# Plasma neutral lipids in human cirrhosis compared with normal liver histology

Plasma was collected during surgery from adults with biopsy-confirmed cirrhosis and from adults with normal liver histology. Cholesteryl esters, diacylglycerols and triacylglycerols were quantified by mass spectrometry. Plasma cholesteryl esters are formed mainly by lecithin-cholesterol acyltransferase (LCAT), which the liver secretes.

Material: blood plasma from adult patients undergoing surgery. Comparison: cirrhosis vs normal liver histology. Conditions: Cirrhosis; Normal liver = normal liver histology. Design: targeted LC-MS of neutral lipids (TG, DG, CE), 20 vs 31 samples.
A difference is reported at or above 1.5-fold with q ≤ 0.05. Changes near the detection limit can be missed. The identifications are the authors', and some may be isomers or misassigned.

Of 30 compounds compared, none was higher and 11 lower in “Cirrhosis” than in “Normal liver”.

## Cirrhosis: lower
Name	Fold change	Consistent replicates
CE 20:4	5.1-fold	19/20
CE 22:6	2.7-fold	14/18
CE 20:3	2.6-fold	12/13
CE 18:2	2.3-fold	18/20
TG 52:4	2-fold	18/20
DG 34:2	2-fold	17/20
DG 34:1	2-fold	17/18
DG 36:2	1.9-fold	17/20
TG 52:3	1.8-fold	18/20
CE 18:1	1.7-fold	15/18
DG 36:3	1.5-fold	16/20

Every cholesteryl ester listed is lower in cirrhosis, most strongly CE 20:4, consistent with impaired LCAT production by the cirrhotic liver. Several diacylglycerols and triacylglycerols are also lower. Fewer neutral lipid species were detected in cirrhotic plasma overall.